gcvP – Glycine dehydrogenase (decarboxylating) in Akkermansia muciniphila [B2UNH4]

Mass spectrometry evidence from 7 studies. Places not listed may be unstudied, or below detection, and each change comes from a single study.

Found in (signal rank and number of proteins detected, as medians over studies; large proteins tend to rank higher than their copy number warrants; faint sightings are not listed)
- cultured cells  rank 190 of 1300 (5 studies, 36 to 260)
- feces (Mus musculus with Bacteroides caecimuris with Akkermansia muciniphila)  rank 1600 of 3900 (1 study)

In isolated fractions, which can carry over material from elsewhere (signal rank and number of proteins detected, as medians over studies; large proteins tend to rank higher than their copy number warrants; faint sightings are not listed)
- cultured cells, EV-free supernatant  rank 130 of 1000 (1 study)

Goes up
- feces of gnotobiotic mice colonized with Bacteroides caecimuris; added Akkermansia muciniphila vs Bacteroides caecimuris alone, in control mice: quantified only in wild type, +Akkermansia (n=6)
- feces of gnotobiotic mice colonized with Bacteroides caecimuris; added Akkermansia muciniphila vs Bacteroides caecimuris alone, in Hsp60-deleted mice: quantified only in Hsp60 deletion, +Akkermansia (n=6)

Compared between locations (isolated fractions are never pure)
- secreted fractions of Akkermansia muciniphila culture medium; extracellular vesicles vs EV-free supernatant: 200-fold lower (n=3)